Mus musculus Cyp3a44 – Cytochrome P450 3A

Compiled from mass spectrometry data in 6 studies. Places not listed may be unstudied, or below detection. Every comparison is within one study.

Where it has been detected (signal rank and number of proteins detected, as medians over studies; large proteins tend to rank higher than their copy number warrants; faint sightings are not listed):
  intestine — no. 3100 of 8000 (1 study)
  intestinal epithelial cells — no. 4400 of 7300 (1 study)

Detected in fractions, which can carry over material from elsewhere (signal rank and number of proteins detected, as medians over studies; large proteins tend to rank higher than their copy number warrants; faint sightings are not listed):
  liver, nuclear extract — no. 1300 of 6500 (1 study)

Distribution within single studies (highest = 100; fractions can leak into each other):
  liver 100, kidney 32, brain 19

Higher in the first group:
  liver of C57BL/6J mice; 4 weeks vs 1 week of age: 2.8× (n=10)

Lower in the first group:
  livers of adult female mice after 24 h fasting; hepatocyte Tsc1 knockout vs wild type: 5.6× (n=4)
  livers of adult female mice after 24 h fasting; hepatocyte Tsc1 knockout with RagA GTP vs wild type: 8.6× (n=4)

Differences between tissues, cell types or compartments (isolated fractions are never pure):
  Mus musculus nuclear extract; kidney vs liver, ZT4: quantified only in Liver ZT4 (n=3)
  Mus musculus nuclear extract; kidney vs liver, ZT10: quantified only in Liver ZT10 (n=3)
  Mus musculus; liver vs brain: 5.4× higher (n=2)
  Mus musculus nuclear extract; lung vs liver, ZT7: quantified only in Liver ZT7 (n=3)
  Mus musculus nuclear extract; lung vs liver, ZT10: quantified only in Liver ZT10 (n=3)